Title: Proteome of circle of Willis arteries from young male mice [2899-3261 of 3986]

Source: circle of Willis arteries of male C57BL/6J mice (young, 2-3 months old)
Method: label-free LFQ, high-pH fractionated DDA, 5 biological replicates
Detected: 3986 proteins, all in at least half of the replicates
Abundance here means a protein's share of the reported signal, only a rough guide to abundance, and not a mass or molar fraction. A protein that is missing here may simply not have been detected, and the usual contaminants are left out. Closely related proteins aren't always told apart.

Spag9 C-Jun-amino-terminal kinase-interacting protein 4 — 24 ppm
Gosr1 Golgi SNAP receptor complex member 1 — 24 ppm
Zbtb20 Zinc finger and BTB domain-containing protein 20 — 24 ppm
Erc2 ERC protein 2 — 24 ppm
Smap Small acidic protein — 24 ppm
Gigyf2 GRB10-interacting GYF protein 2 — 24 ppm, detected in 3 of 5
Hk2 Hexokinase-2 — 24 ppm
S100a9 Protein S100-A9 — 24 ppm, detected in 4 of 5
Ap1s2 AP complex subunit sigma — 24 ppm, detected in 4 of 5
Skt Sickle tail protein — 24 ppm
Ptdss1 Phosphatidylserine synthase 1 — 24 ppm
Dclk2 Serine/threonine-protein kinase DCLK2 — 24 ppm
Csad Cysteine sulfinic acid decarboxylase — 24 ppm, detected in 4 of 5
Lactb Serine beta-lactamase-like protein LACTB, mitochondrial — 24 ppm
Tom1 Target of Myb1 membrane trafficking protein — 24 ppm, detected in 4 of 5
Ggct Gamma-glutamylcyclotransferase — 23 ppm, detected in 4 of 5
Cwc15 Spliceosome-associated protein CWC15 homolog — 23 ppm, detected in 4 of 5
Enoph1 Enolase-phosphatase E1 — 23 ppm
Huwe1 E3 ubiquitin-protein ligase HUWE1 — 23 ppm
Lypla2 Acyl-protein thioesterase 2 — 23 ppm, detected in 4 of 5
Adap1 ArfGAP with dual PH domains 1 — 23 ppm, detected in 4 of 5
Tcerg1 Transcription elongation regulator 1 — 23 ppm
Piezo1 Piezo-type mechanosensitive ion channel component 1 — 23 ppm, detected in 3 of 5
Fntb Protein farnesyltransferase subunit beta — 23 ppm, detected in 4 of 5
Metap1 Methionine aminopeptidase 1 — 23 ppm
Treml1 Trem-like transcript 1 protein — 23 ppm
Cox4i2 Cytochrome c oxidase subunit 4 isoform 2, mitochondrial — 23 ppm
Slc27a4 Long-chain fatty acid transport protein 4 — 23 ppm
Abcb8 Mitochondrial potassium channel ATP-binding subunit — 23 ppm
Cog5 Conserved oligomeric Golgi complex subunit 5 — 23 ppm, detected in 4 of 5
Prkra Interferon-inducible double-stranded RNA-dependent protein kinase activator A — 23 ppm, detected in 4 of 5
Smarce1 SWI/SNF-related matrix-associated actin-dependent regulator of chromatin subfamily E member 1 — 23 ppm
Pcolce Procollagen C-endopeptidase enhancer 1 — 23 ppm
Srsf6 Serine/arginine-rich splicing factor 6 — 23 ppm, detected in 3 of 5
Cnnm3 Metal transporter CNNM3 — 23 ppm
Daam2 Disheveled-associated activator of morphogenesis 2 — 23 ppm
Pdxdc1 Pyridoxal-dependent decarboxylase domain-containing protein 1 — 23 ppm
Nt5dc3 5'-nucleotidase domain-containing protein 3 — 23 ppm, detected in 4 of 5
Rilpl1 RILP-like protein 1 — 23 ppm
Eif6 Eukaryotic translation initiation factor 6 — 23 ppm, detected in 4 of 5
Cul2 Cullin-2 — 23 ppm
Man2a1 Alpha-mannosidase 2 — 23 ppm
Myo1e Unconventional myosin-Ie — 23 ppm, detected in 4 of 5
Fhl5 Four and a half LIM domains protein 5 — 23 ppm
Pik3c3 Phosphatidylinositol 3-kinase catalytic subunit type 3 — 23 ppm
Psmb10 Proteasome subunit beta type-10 — 23 ppm, detected in 4 of 5
Ldah Lipid droplet-associated hydrolase — 23 ppm, detected in 3 of 5
Mapk8ip3 C-Jun-amino-terminal kinase-interacting protein 3 — 23 ppm
Prkag2 5'-AMP-activated protein kinase subunit gamma-2 — 23 ppm
Atxn2 Ataxin-2 — 23 ppm, detected in 4 of 5
Abcf1 ATP-binding cassette sub-family F member 1 — 23 ppm
Slc12a9 Solute carrier family 12 member 9 — 23 ppm
Efcab3 EF-hand calcium binding domain 3 — 23 ppm, detected in 3 of 5
Sec24b SEC24 homolog B, COPII coat complex component — 23 ppm
Mgll Monoglyceride lipase — 23 ppm, detected in 4 of 5
Nsun2 RNA cytosine C(5)-methyltransferase NSUN2 — 23 ppm, detected in 4 of 5
Plekho2 Pleckstrin homology domain-containing family O member 2 — 23 ppm
Dkc1 H/ACA ribonucleoprotein complex subunit DKC1 — 23 ppm
Serpinf2 Alpha-2-antiplasmin — 23 ppm
Lrrc40 Leucine-rich repeat-containing protein 40 — 23 ppm
Pcdh1 Protocadherin 1 — 23 ppm, detected in 4 of 5
Flad1 FAD synthase — 23 ppm
Pcsk1 Neuroendocrine convertase 1 — 23 ppm
Dock7 Dedicator of cytokinesis protein 7 — 23 ppm
Hcn1 Potassium/sodium hyperpolarization-activated cyclic nucleotide-gated channel 1 — 23 ppm, detected in 3 of 5
Fam234a Protein FAM234A — 22 ppm
Smim26 Gene model 561, (NCBI) — 22 ppm
Akt1 RAC-alpha serine/threonine-protein kinase — 22 ppm
Coa6 Cytochrome c oxidase assembly factor 6 homolog — 22 ppm, detected in 4 of 5
Palmd Palmdelphin — 22 ppm, detected in 4 of 5
Mpi Mannose-6-phosphate isomerase — 22 ppm
Srrm2 Serine/arginine repetitive matrix protein 2 — 22 ppm
Selenos Selenoprotein S — 22 ppm
Wdr47 WD repeat-containing protein 47 — 22 ppm
Cryzl2 Quinone oxidoreductase-like protein 2 — 22 ppm
Efemp2 EGF-containing fibulin-like extracellular matrix protein 2 — 22 ppm
Fkbp15 FK506-binding protein 15 — 22 ppm
Drg1 Developmentally-regulated GTP-binding protein 1 — 22 ppm
Rab3gap1 Rab3 GTPase-activating protein catalytic subunit — 22 ppm
Mospd2 Motile sperm domain-containing protein 2 — 22 ppm
Mapk9 Mitogen-activated protein kinase 9 — 22 ppm
Tor1aip2 Torsin-1A-interacting protein 2 — 22 ppm
Itgb8 Integrin beta-8 — 22 ppm, detected in 4 of 5
Poglut1 Protein O-glucosyltransferase 1 — 22 ppm
Slco1a4 Solute carrier organic anion transporter family member 1A4 — 22 ppm, detected in 4 of 5
Dnajb14 DnaJ homolog subfamily B member 14 — 22 ppm
Tspan13 Tetraspanin-13 — 22 ppm
Pdlim4 PDZ and LIM domain protein 4 — 22 ppm
Syngap1 Ras/Rap GTPase-activating protein SynGAP — 22 ppm, detected in 4 of 5
Gmppa Mannose-1-phosphate guanylyltransferase regulatory subunit alpha — 22 ppm
Hdac2 Histone deacetylase 2 — 22 ppm
Ppp1r9a Neurabin-1 — 22 ppm, detected in 4 of 5
Gyg1 Glycogenin-1 — 22 ppm
Hapln1 Hyaluronan and proteoglycan link protein 1 — 22 ppm, detected in 4 of 5
Rabl6 Rab-like protein 6 — 22 ppm
Apip Methylthioribulose-1-phosphate dehydratase — 22 ppm
Nif3l1 NIF3-like protein 1 — 22 ppm
Rnf213 E3 ubiquitin-protein ligase RNF213 — 22 ppm
Wasf1 Actin-binding protein WASF1 — 22 ppm, detected in 3 of 5
Nt5c3a Cytosolic 5'-nucleotidase 3A — 22 ppm
Prrc2a Protein PRRC2A — 22 ppm
Golga5 Golgin subfamily A member 5 — 22 ppm
Adprs ADP-ribosylhydrolase ARH3 — 22 ppm
Tmed1 Transmembrane emp24 domain-containing protein 1 — 22 ppm, detected in 3 of 5
Mfn1 Mitofusin-1 — 22 ppm
Syt7 Synaptotagmin-7 — 22 ppm, detected in 4 of 5
Phactr1 Phosphatase and actin regulator 1 — 22 ppm, detected in 3 of 5
Gbe1 1,4-alpha-glucan-branching enzyme — 22 ppm
Gsk3a Glycogen synthase kinase-3 alpha — 22 ppm
Cpt1b Carnitine O-palmitoyltransferase 1, muscle isoform — 22 ppm
Ik Protein Red — 22 ppm
Pak3 Serine/threonine-protein kinase PAK 3 — 21 ppm, detected in 4 of 5
Carhsp1 Calcium-regulated heat stable protein 1 — 21 ppm
Cdk5rap3 CDK5 regulatory subunit-associated protein 3 — 21 ppm
Ppp1r21 Protein phosphatase 1 regulatory subunit 21 — 21 ppm
Nedd4l E3 ubiquitin-protein ligase NEDD4-like — 21 ppm
Celf1 CUGBP Elav-like family member 1 — 21 ppm, detected in 4 of 5
Slc25a10 Mitochondrial dicarboxylate carrier — 21 ppm, detected in 4 of 5
Hid1 Protein HID1 — 21 ppm
Taok1 Serine/threonine-protein kinase TAO1 — 21 ppm, detected in 4 of 5
Arfip1 Arfaptin-1 — 21 ppm, detected in 4 of 5
Arap1 Arf-GAP with Rho-GAP domain, ANK repeat and PH domain-containing protein 1 — 21 ppm
Xrn2 5'-3' exoribonuclease 2 — 21 ppm
C1qc Complement C1q subcomponent subunit C — 21 ppm
Nmral1 NmrA-like family domain-containing protein 1 — 21 ppm, detected in 4 of 5
Vps13a Intermembrane lipid transfer protein VPS13A — 21 ppm
Wdr5 WD repeat-containing protein 5 — 21 ppm
Nlgn3 Neuroligin-3 — 21 ppm, detected in 4 of 5
Akr1e2 1,5-anhydro-D-fructose reductase — 21 ppm, detected in 3 of 5
Znf207 BUB3-interacting and GLEBS motif-containing protein ZNF207 — 21 ppm, detected in 4 of 5
Cpox Oxygen-dependent coproporphyrinogen-III oxidase, mitochondrial — 21 ppm
Slc5a6 Sodium-dependent multivitamin transporter — 21 ppm, detected in 3 of 5
Ppm1f Protein phosphatase 1F — 21 ppm
Akr1b7 Aldo-keto reductase family 1 member B7 — 21 ppm, detected in 3 of 5
Ndufaf2 NADH dehydrogenase [ubiquinone] 1 alpha subcomplex assembly factor 2 — 21 ppm, detected in 4 of 5
Mta1 Metastasis-associated protein MTA1 — 21 ppm
Rp2 Protein XRP2 — 21 ppm
Sdcbp Syntenin-1 — 21 ppm, detected in 4 of 5
Yme1l1 ATP-dependent zinc metalloprotease YME1L1 — 21 ppm, detected in 4 of 5
Gmpr2 GMP reductase 2 — 21 ppm, detected in 4 of 5
Fsd1 Fibronectin type III and SPRY domain-containing protein 1 — 21 ppm
Agap3 Arf-GAP with GTPase, ANK repeat and PH domain-containing protein 3 — 21 ppm
Mrps31 Small ribosomal subunit protein mS31 — 21 ppm, detected in 4 of 5
Rigi Antiviral innate immune response receptor RIG-I — 21 ppm
Bak1 Bcl-2 homologous antagonist/killer — 21 ppm
Mrps6 Small ribosomal subunit protein bS6m — 21 ppm
Trappc8 Trafficking protein particle complex 8 — 21 ppm
Kcnt1 Potassium channel subfamily T member 1 — 21 ppm
Trappc12 Trafficking protein particle complex subunit 12 — 21 ppm
Zc3hav1 Zinc finger CCCH-type antiviral protein 1 — 21 ppm
Tsr2 Pre-rRNA-processing protein TSR2 homolog — 21 ppm
Raver1 Ribonucleoprotein PTB-binding 1 — 21 ppm
Gucy1a2 Guanylate cyclase soluble subunit alpha-2 — 21 ppm
Dcun1d1 DCN1-like protein 1 — 21 ppm
Fbl rRNA 2'-O-methyltransferase fibrillarin — 21 ppm
Diaph2 Protein diaphanous homolog 2 — 21 ppm, detected in 4 of 5
Gatad2b Transcriptional repressor p66-beta — 21 ppm
Lyve1 Lymphatic vessel endothelial hyaluronic acid receptor 1 — 21 ppm, detected in 3 of 5
Rbbp7 Histone-binding protein RBBP7 — 21 ppm
Eps8l2 Epidermal growth factor receptor kinase substrate 8-like protein 2 — 21 ppm, detected in 3 of 5
Ptbp3 Polypyrimidine tract-binding protein 3 — 21 ppm, detected in 3 of 5
Gstm7 Glutathione S-transferase Mu 7 — 21 ppm, detected in 3 of 5
Gipc1 PDZ domain-containing protein GIPC1 — 20 ppm, detected in 4 of 5
Nelfb Negative elongation factor B — 20 ppm, detected in 4 of 5
Mrps34 Small ribosomal subunit protein mS34 — 20 ppm
Dtnb Dystrobrevin — 20 ppm
Trappc9 Trafficking protein particle complex subunit 9 — 20 ppm, detected in 4 of 5
Nup54 Nuclear pore complex protein Nup54 — 20 ppm, detected in 4 of 5
Alg5 Dolichyl-phosphate beta-glucosyltransferase — 20 ppm
Ddhd2 Triacylglycerol hydrolase DDHD2 — 20 ppm, detected in 4 of 5
Acp2 Lysosomal acid phosphatase — 20 ppm
Nudt3 Diphosphoinositol polyphosphate phosphohydrolase 1 — 20 ppm, detected in 4 of 5
Clstn1 Calsyntenin-1 — 20 ppm, detected in 4 of 5
Stx8 Syntaxin-8 — 20 ppm
Gmds GDP-mannose 4,6 dehydratase — 20 ppm, detected in 4 of 5
Tmsb15b2 Thymosin beta — 20 ppm, detected in 3 of 5
Vps35l VPS35 endosomal protein-sorting factor-like — 20 ppm
Cep170 Centrosomal protein of 170 kDa — 20 ppm, detected in 4 of 5
Crkl Crk-like protein — 20 ppm, detected in 4 of 5
C1qb Complement C1q subcomponent subunit B — 20 ppm, detected in 3 of 5
Ptprd Receptor-type tyrosine-protein phosphatase delta — 20 ppm, detected in 4 of 5
Pclo Protein piccolo — 20 ppm
Renbp N-acylglucosamine 2-epimerase — 20 ppm, detected in 4 of 5
Alox5 Polyunsaturated fatty acid 5-lipoxygenase — 20 ppm, detected in 3 of 5
Nans N-acetylneuraminate-9-phosphate synthase — 20 ppm, detected in 4 of 5
Vcpip1 Deubiquitinating protein VCPIP1 — 20 ppm
Idi1 Isopentenyl-diphosphate Delta-isomerase 1 — 20 ppm
Eml4 Echinoderm microtubule-associated protein-like 4 — 20 ppm, detected in 4 of 5
Neo1 Neogenin — 20 ppm
Eogt EGF domain-specific O-linked N-acetylglucosamine transferase — 20 ppm, detected in 4 of 5
Ntn4 Netrin-4 — 20 ppm
Ctps1 CTP synthase 1 — 20 ppm, detected in 4 of 5
Sema7a Semaphorin-7A — 20 ppm, detected in 4 of 5
Sik3 Serine/threonine-protein kinase SIK3 — 20 ppm, detected in 4 of 5
Pygl Glycogen phosphorylase, liver form — 20 ppm, detected in 4 of 5
Ccdc6 Coiled-coil domain-containing protein 6 — 20 ppm
Notch2 Neurogenic locus notch homolog protein 2 — 20 ppm
Vps26c Vacuolar protein sorting-associated protein 26C — 20 ppm
Glrx Glutaredoxin-1 — 20 ppm, detected in 3 of 5
Map3k20 Mitogen-activated protein kinase kinase kinase 20 — 20 ppm, detected in 4 of 5
Myo1b Unconventional myosin-Ib — 20 ppm
Gabrb1 Gamma-aminobutyric acid receptor subunit beta-1 — 20 ppm, detected in 4 of 5
Trappc2l Trafficking protein particle complex subunit 2-like protein — 20 ppm, detected in 4 of 5
Epn2 Epsin-2 — 20 ppm
Ptcd3 Small ribosomal subunit protein mS39 — 20 ppm
Amacr Alpha-methylacyl-CoA racemase — 20 ppm
Pex14 Peroxisomal membrane protein PEX14 — 20 ppm
Paip1 Polyadenylate-binding protein-interacting protein 1 — 20 ppm
Golga2 Golgin subfamily A member 2 — 20 ppm
Cldnd1 Claudin domain-containing protein 1 — 20 ppm, detected in 3 of 5
Abhd10 Palmitoyl-protein thioesterase ABHD10, mitochondrial — 20 ppm
Eva1b Protein eva-1 homolog B — 20 ppm, detected in 3 of 5
Cars1 Cysteine--tRNA ligase, cytoplasmic — 20 ppm, detected in 4 of 5
Plxna4 Plexin-A4 — 20 ppm, detected in 4 of 5
Tamm41 Phosphatidate cytidylyltransferase, mitochondrial — 20 ppm, detected in 4 of 5
Lgals3bp Galectin-3-binding protein — 20 ppm
Dock9 Dedicator of cytokinesis protein 9 — 20 ppm
Elmo1 Engulfment and cell motility protein 1 — 20 ppm
Rusf1 RUS family member 1 — 20 ppm
Pnpt1 Polyribonucleotide nucleotidyltransferase 1, mitochondrial — 20 ppm
Tmem106b Transmembrane protein 106B — 20 ppm, detected in 4 of 5
Stag1 Cohesin subunit SA-1 — 20 ppm
Pcdhgc3 Protocadherin gamma-C3 — 19 ppm
Mmaa Methylmalonic aciduria type A homolog, mitochondrial — 19 ppm, detected in 4 of 5
Bri3bp BRI3-binding protein — 19 ppm, detected in 4 of 5
Gns N-acetylglucosamine-6-sulfatase — 19 ppm, detected in 4 of 5
Agfg1 Arf-GAP domain and FG repeat-containing protein 1 — 19 ppm
Vps11 Vacuolar protein sorting-associated protein 11 homolog — 19 ppm
Asap1 Arf-GAP with SH3 domain, ANK repeat and PH domain-containing protein 1 — 19 ppm
Psph Phosphoserine phosphatase — 19 ppm, detected in 3 of 5
Vta1 Vacuolar protein sorting-associated protein VTA1 homolog — 19 ppm
Tmod1 Tropomodulin-1 — 19 ppm
Rbm17 Splicing factor 45 — 19 ppm, detected in 4 of 5
Plxnb1 Plexin-B1 — 19 ppm
Ncbp1 Nuclear cap-binding protein subunit 1 — 19 ppm
Smarcd3 SWI/SNF-related matrix-associated actin-dependent regulator of chromatin subfamily D member 3 — 19 ppm
Rps6ka5 Ribosomal protein S6 kinase alpha-5 — 19 ppm
F11r Junctional adhesion molecule A — 19 ppm, detected in 3 of 5
Ric8a Chaperone Ric-8A — 19 ppm
Vps18 Vacuolar protein sorting-associated protein 18 homolog — 19 ppm
Ssrp1 FACT complex subunit SSRP1 — 19 ppm, detected in 4 of 5
Tecpr1 Tectonin beta-propeller repeat-containing protein 1 — 19 ppm
Pdia5 Protein disulfide-isomerase A5 — 19 ppm
Slc39a6 Zinc transporter ZIP6 — 19 ppm, detected in 4 of 5
Nup98 Nuclear pore complex protein Nup98-Nup96 — 19 ppm
Srsf9 Serine/arginine-rich splicing factor 9 — 19 ppm
Pcyt2 Ethanolamine-phosphate cytidylyltransferase — 19 ppm
Arhgap44 Rho GTPase-activating protein 44 — 19 ppm, detected in 3 of 5
Mrpl46 Large ribosomal subunit protein mL46 — 19 ppm
Rela Transcription factor p65 — 19 ppm
Mtmr2 Phosphatidylinositol-3,5-bisphosphate 3-phosphatase MTMR2 — 19 ppm
Lama5 Laminin subunit alpha-5 — 19 ppm
Atxn2l Ataxin-2-like protein — 19 ppm
Bles03 UPF0696 protein C11orf68 homolog — 19 ppm, detected in 4 of 5
Scyl1 N-terminal kinase-like protein — 19 ppm
Smpd2 Sphingomyelin phosphodiesterase 2 — 19 ppm, detected in 4 of 5
Syt5 Synaptotagmin-5 — 19 ppm
Rab29 Ras-related protein Rab-7L1 — 19 ppm, detected in 4 of 5
Tmem126a Transmembrane protein 126A — 19 ppm
Strip1 Striatin-interacting protein 1 — 19 ppm
Hrg Histidine-rich glycoprotein — 19 ppm
Dhrs7b Dehydrogenase/reductase SDR family member 7B — 19 ppm, detected in 4 of 5
Scamp2 Secretory carrier-associated membrane protein 2 — 19 ppm
Smpdl3b Acid sphingomyelinase-like phosphodiesterase 3b — 19 ppm, detected in 4 of 5
Timm8b Mitochondrial import inner membrane translocase subunit Tim8 B — 19 ppm, detected in 4 of 5
Htra1 Serine protease HTRA1 — 19 ppm, detected in 4 of 5
Skic8 Superkiller complex protein 8 — 19 ppm
Nrp1 Neuropilin-1 — 19 ppm
Fip1l1 Pre-mRNA 3'-end-processing factor FIP1 — 19 ppm, detected in 4 of 5
Pnpla8 Calcium-independent phospholipase A2-gamma — 19 ppm, detected in 4 of 5
Itga9 Integrin alpha-9 — 19 ppm
Gbf1 Golgi-specific brefeldin A-resistance guanine nucleotide exchange factor 1 — 19 ppm
Timp3 Metalloproteinase inhibitor 3 — 19 ppm
Mlycd Malonyl-CoA decarboxylase, mitochondrial — 19 ppm
Arhgap35 Rho GTPase-activating protein 35 — 19 ppm
Mrpl30 Large ribosomal subunit protein uL30m — 19 ppm
Kank4 KN motif and ankyrin repeat domain-containing protein 4 — 19 ppm, detected in 4 of 5
Ildr2 Immunoglobulin-like domain-containing receptor 2 — 19 ppm, detected in 4 of 5
Trappc4 Trafficking protein particle complex subunit 4 — 19 ppm
Larp1 La-related protein 1 — 19 ppm
Gigyf1 GRB10-interacting GYF protein 1 — 19 ppm, detected in 4 of 5
Nectin1 Nectin-1 — 19 ppm, detected in 3 of 5
Rimoc1 RAB7A-interacting MON1-CCZ1 complex subunit 1 — 19 ppm
Reps1 RalBP1-associated Eps domain-containing protein 1 — 18 ppm, detected in 4 of 5
Gulp1 PTB domain-containing engulfment adapter protein 1 — 18 ppm
Uchl5 Ubiquitin carboxyl-terminal hydrolase isozyme L5 — 18 ppm
Bola3 BolA-like protein 3 — 18 ppm, detected in 3 of 5
Asap2 Arf-GAP with SH3 domain, ANK repeat and PH domain-containing protein 2 — 18 ppm
Mtss2 Protein MTSS 2 — 18 ppm
Nrdc Nardilysin — 18 ppm
Pitpnm1 Membrane-associated phosphatidylinositol transfer protein 1 — 18 ppm
Mtfr1l Mitochondrial fission regulator 1-like — 18 ppm
Ogfr Opioid growth factor receptor — 18 ppm, detected in 4 of 5
Acy1 Aminoacylase-1 — 18 ppm
Plscr1 Phospholipid scramblase 1 — 18 ppm, detected in 3 of 5
Xdh Xanthine dehydrogenase/oxidase — 18 ppm
Plcg2 1-phosphatidylinositol 4,5-bisphosphate phosphodiesterase gamma-2 — 18 ppm
Pabpc4 Polyadenylate-binding protein — 18 ppm
Ubl4a Ubiquitin-like protein 4A — 18 ppm
Casp3 Caspase-3 — 18 ppm
Ube2z Ubiquitin-conjugating enzyme E2 Z — 18 ppm, detected in 4 of 5
Emc4 ER membrane protein complex subunit 4 — 18 ppm
U2surp U2 snRNP-associated SURP motif-containing protein — 18 ppm, detected in 4 of 5
Mix23 Protein MIX23 — 18 ppm, detected in 3 of 5
Lrba Lipopolysaccharide-responsive and beige-like anchor protein — 18 ppm
Bcas3 BCAS3 microtubule associated cell migration factor — 18 ppm
Stx16 Syntaxin-16 — 18 ppm
Tnc Tenascin — 18 ppm, detected in 3 of 5
Rbm4b/Rbm4 RNA-binding protein 4B — 18 ppm, detected in 3 of 5
Retreg2 Reticulophagy regulator 2 — 18 ppm
Csnk2a2 Casein kinase II subunit alpha' — 18 ppm, detected in 4 of 5
Slc24a2 Sodium/potassium/calcium exchanger 2 — 18 ppm, detected in 3 of 5
Cope Coatomer subunit epsilon — 18 ppm, detected in 4 of 5
Plrg1 Pleiotropic regulator 1 — 18 ppm, detected in 4 of 5
Ttc1 Tetratricopeptide repeat protein 1 — 18 ppm, detected in 4 of 5
Pip4k2c Phosphatidylinositol 5-phosphate 4-kinase type-2 gamma — 18 ppm, detected in 3 of 5
Limd1 LIM domain-containing protein 1 — 18 ppm
Jcad Junctional cadherin 5-associated protein — 18 ppm
Dip2a Disco-interacting protein 2 homolog A — 18 ppm, detected in 4 of 5
Aspscr1 Tether containing UBX domain for GLUT4 — 18 ppm, detected in 4 of 5
Optn Optineurin — 18 ppm, detected in 3 of 5
Mthfs 5-formyltetrahydrofolate cyclo-ligase — 18 ppm
Mrpl11 Large ribosomal subunit protein uL11m — 18 ppm
Lztfl1 Leucine zipper transcription factor-like protein 1 — 18 ppm
Gfus GDP-L-fucose synthase — 18 ppm
Rbpms RNA-binding protein with multiple splicing — 18 ppm
Tspan7 Tetraspanin-7 — 18 ppm, detected in 3 of 5
Il6st Interleukin-6 receptor subunit beta — 18 ppm, detected in 4 of 5
Vps51 Vacuolar protein sorting-associated protein 51 homolog — 18 ppm
Ghrh Somatoliberin — 18 ppm
Mia2 Melanoma inhibitory activity protein 2 — 18 ppm
Ptpn13 Tyrosine-protein phosphatase non-receptor type 13 — 18 ppm
Q8VE95 UPF0598 protein C8orf82 homolog — 18 ppm
Txnrd2 Thioredoxin reductase 2, mitochondrial — 18 ppm, detected in 3 of 5
Drp2 Dystrophin-related protein 2 — 18 ppm, detected in 4 of 5
Kifbp KIF-binding protein — 18 ppm
Efnb1 Ephrin-B1 — 18 ppm
Slc26a7 Anion exchange transporter — 18 ppm
Wasl Actin nucleation-promoting factor WASL — 18 ppm, detected in 4 of 5
Shf SH2 domain-containing adapter protein F — 18 ppm, detected in 3 of 5
Bet1l BET1-like protein — 17 ppm, detected in 3 of 5
Pld1 Phospholipase D1 — 17 ppm
Seh1l Nucleoporin SEH1 — 17 ppm
Slc19a1 Reduced folate transporter — 17 ppm, detected in 4 of 5
Fam120c Constitutive coactivator of PPAR-gamma-like protein 2 — 17 ppm
Trim32 E3 ubiquitin-protein ligase TRIM32 — 17 ppm
Brd2 Bromodomain-containing protein 2 — 17 ppm, detected in 3 of 5
Rnf14 E3 ubiquitin-protein ligase RNF14 — 17 ppm
Rbmx RNA-binding motif protein, X chromosome — 17 ppm, detected in 4 of 5
Bcr Breakpoint cluster region protein — 17 ppm
Klhdc7a Kelch domain-containing protein 7A — 17 ppm, detected in 4 of 5
Prepl Prolyl endopeptidase-like — 17 ppm, detected in 3 of 5
Kif3a Kinesin-like protein KIF3A — 17 ppm
Tmem160 Transmembrane protein 160 — 17 ppm, detected in 3 of 5
Rapgef2 Rap guanine nucleotide exchange factor 2 — 17 ppm, detected in 4 of 5
Gstt2 Glutathione S-transferase theta-2 — 17 ppm, detected in 3 of 5
Nbea Neurobeachin — 17 ppm, detected in 4 of 5
Jak1 Tyrosine-protein kinase JAK1 — 17 ppm
Anks1b Ankyrin repeat and sterile alpha motif domain-containing protein 1B — 17 ppm, detected in 3 of 5
Akap9 A-kinase anchor protein 9 — 17 ppm
Vps16 Vacuolar protein sorting-associated protein 16 homolog — 17 ppm
Sf3b4 Splicing factor 3B subunit 4 — 17 ppm, detected in 3 of 5
Arhgef17 Rho guanine nucleotide exchange factor 17 — 17 ppm